## Homo sapiens REST, RE1-silencing transcription factor [Q13127]

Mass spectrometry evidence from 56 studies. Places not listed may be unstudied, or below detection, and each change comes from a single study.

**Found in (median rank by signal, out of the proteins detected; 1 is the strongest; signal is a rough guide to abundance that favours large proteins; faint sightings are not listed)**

* KBM-7 cells — #2400 of 7500 (1 study)
* naive pluripotent stem cells — #2200 of 4300 (1 study)
* induced pluripotent stem cells — #4300 of 9600 (1 study)
* SEM cells — #4100 of 8100 (1 study)
* Jurkat cells — #4000 of 7700 (1 study)
* mesenchymal stem cells — #3700 of 6800 (1 study)
* embryoid bodies — #4500 of 9500 (1 study)
* NCI-H929 cells — #4300 of 8500 (1 study)
* U2OS cells — #3800 of 6700 (1 study)
* trophectoderm-like cells — #4400 of 8600 (1 study)
* JJN-3 cells — #4500 of 8400 (1 study)
* BT-549 cells — #4400 of 7500 (1 study)
* iPSC-derived cardiomyocytes — #5300 of 11000 (1 study)
* K562 cells — #4400 of 6900 (1 study)
* BT-20 cells — #4800 of 8100 (1 study)
* OCI-Ly1 cells — #4800 of 7900 (1 study)
* HEK293T cells — #5000 of 8000 (2 studies, 4100 to 5800)
* THP-1 cells — #4700 of 7100 (1 study)
* iPSC-derived retinal pigment epithelium — #4900 of 7600 (1 study)
* SUM159PT cells — #4800 of 7200 (1 study)
* NALM-6 cells — #5200 of 8100 (1 study)
* 22Rv1 cells — #5000 of 7300 (1 study)
* HFFF-TERT fibroblasts (Homo sapiens with human cytomegalovirus) — #5100 of 7300 (1 study)
* HT-1080 cells — #5700 of 8900 (1 study)
* Flp-In T-REx 293 cells — #5500 of 8300 (1 study)
* OPM-2 cells — #5500 of 8100 (1 study)
* IMR-90 cells — #5700 of 8500 (1 study)
* LP-1 cells — #5500 of 8100 (1 study)
* HCT116 cells — #5900 of 8700 (2 studies, 4600 to 7200)
* Huh7 cells — #6500 of 10000 (2 studies, 6100 to 6900)
* kidney tubular epithelial cells — #6200 of 9200 (1 study)
* MDA-MB-468 cells — #7400 of 11000 (1 study)

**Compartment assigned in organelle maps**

* nucleus — NCI-H1568 cells, NCI-H1975 cells, NCI-H2009 cells, NCI-H727 cells, U2OS cells, HEK293 cells
* high-density nucleosol, including ribosome — HCC827 cells, MCF7 cells, NCI-H322 cells, U251 cells

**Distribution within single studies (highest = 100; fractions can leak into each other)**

* endometrium cancer cell lines 100, bone cancer cell lines 86, ovary cancer cell lines 82, urinary tract cancer cells 77, down to central nervous system cancer cell lines 47
* fractions of neural stem cells: nucleus 100, cytosol 45, whole 42

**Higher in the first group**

* human HEK293T cells | MLN4924 (2 µM, 24 h) vs DMSO | 2.2-fold (n=3)
* human HEK293T cells | MG132 vs DMSO in complete medium | 2.2-fold (n=4)
* human HEK293T cells | MLN4924 vs DMSO in complete medium | 2.3-fold (n=4)
* human HEK293T cells | MG132 vs DMSO in cysteine-free medium | 3-fold (n=4)
* human HEK293T cells | MLN4924 vs DMSO in cysteine-free medium | 2.2-fold (n=4)
* human HFFF-TERT fibroblasts | MG132 (from 2 h after infection) vs no MG132, in vaccinia virus infection at 12 h | 3.8-fold (n=3)
* human IMR90 lung fibroblasts | 8 uM Bortezomib (4 h) vs untreated, proliferative cells | 1.5-fold (n=4)
* human Ff-I01 iPSCs differentiated into hepatocyte-like cells in 2D culture | day 4 of differentiation vs day 0 iPSCs | 2.1-fold (n=2)
* human Ff-I01 iPSCs differentiated into hepatocyte-like cells in 2D culture | day 7 of differentiation vs day 0 iPSCs | 4.6-fold (n=3)
* human Ff-I01 iPSCs differentiated into hepatocyte-like cells in 2D culture | day 9 of differentiation vs day 0 iPSCs | 2.9-fold (n=3)
* human Ff-I01 iPSCs differentiated into hepatocyte-like cells in 2D culture | day 11 of differentiation vs day 0 iPSCs | 3.3-fold (n=3); this study has 2 more such comparisons

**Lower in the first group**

* human Calu-3 cells | SARS-CoV-2 infection (24 h) vs mock | 2.3-fold (n=3)
* cultured human cells | covalent PIN1 inhibitor CL41 vs DMSO | 1.4-fold (n=2)
* human HEK293 wild-type cells | hypoxia (1% O2, 1 week) vs normoxia (21% O2) | 1.8-fold (n=3)
* human HEK cells with inducible His-tagged SPG7 | doxycycline-induced SPG7 E409Q vs uninduced (DMSO) | 1.6-fold (n=5)
* human HFFF-TERT fibroblasts | vaccinia virus 12 h vs 18 h mock | 1.4-fold (n=3)
* human HFFF-TERT fibroblasts | vaccinia virus 18 h vs 18 h mock | 1.6-fold (n=3)
* human HMC3 microglial cells | narciclasine (24 h) vs DMSO | 2.9-fold (n=3)
* NP-40-insoluble fraction of human IMR90 lung fibroblasts | replicative senescent vs proliferative, both ATP-supplemented | 2.1-fold (n=4)
* proliferative early-passage human IMR90 lung fibroblasts | Inflachromene (5 days) vs untreated | 1.6-fold (n=3)
* H9 human embryonic stem cells differentiating into induced neurons by NGN2 induction | day 2 vs day 0 of neuronal differentiation | 1.9-fold (n=2)
* H9 human embryonic stem cells differentiating into induced neurons by NGN2 induction | day 4 vs day 0 of neuronal differentiation | 2.4-fold (n=2)
* H9 human embryonic stem cells differentiating into induced neurons by NGN2 induction | day 6 vs day 0 of neuronal differentiation | 2.9-fold (n=2)
* H9 human embryonic stem cells differentiating into induced neurons by NGN2 induction | day 8 vs day 0 of neuronal differentiation | 3.7-fold (n=2); this study has 2 more such comparisons
* human iPSC-derived cells carrying doxycycline-inducible NGN2, cultured feeder-free | day 7 of neuronal induction vs undifferentiated iPSCs | quantified only in iPSC (n=3)
* human iPSC-derived cells carrying doxycycline-inducible NGN2, cultured feeder-free | day 14 of neuronal induction vs undifferentiated iPSCs | quantified only in iPSC (n=3)
* human KOLF2.1J iPSCs differentiated into neurons in culture | day 3 of neuronal differentiation vs undifferentiated iPSCs | 6.2-fold (n=5)
* human LNCaP cells | compound T (48 h) vs DMSO | 1.8-fold (n=3)
* human MDA-MB-468 breast cancer cells | CD44 siRNA knockdown vs control | 1.3-fold (n=3)
* human MM.1S multiple myeloma cells | E14 (1 µM, 18 h) vs DMSO | 2.5-fold (n=4)
* human OV231 ovarian cancer cells | wheldone (1 µM, 24 h) vs DMSO | 1.6-fold (n=3)
* human OV81.2 ovarian cancer cells | wheldone (1 µM, 24 h) vs DMSO | 1.7-fold (n=3)
* human OVCAR3 ovarian cancer cells | wheldone (1 µM, 24 h) vs DMSO | 2-fold (n=3)
* human PaTu-8902 pancreatic cancer cells | 5 uM brequinar (7 days) vs DMSO | 1.3-fold (n=3)
* human SH-SY5Y neuroblastoma cells | differentiation for 10 days vs undifferentiated, wild type | 1.5-fold (n=3)
* PMA-differentiated human THP-1 macrophages | MVA infection (4 h) vs mock-infected (4 h) | 2.1-fold (n=2)
* PMA-differentiated human THP-1 macrophages | MVA infection (12 h) vs mock-infected (12 h) | 4.7-fold (n=2)
* PMA-differentiated human THP-1 macrophages | MVA infection with cytosine arabinoside (12 h) vs mock-infected (12 h) | 4.3-fold (n=2)
* PMA-differentiated human THP-1 macrophages | heat-inactivated MVA (12 h) vs mock-infected (12 h) | 2.2-fold (n=2)
* human U251 glioblastoma cells under continuous temozolomide treatment | temozolomide for 13 days vs untreated | 1.6-fold (n=5)

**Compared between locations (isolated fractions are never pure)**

* Homo sapiens CD4+ T cells | nucleus vs cytosol, resting cells | 5.5-fold higher (n=3)
* human neural stem cells | nucleus vs whole cell input | 2.4-fold higher (n=4)
* human neural stem cells | nucleus vs cytosol | 2.2-fold higher (n=4)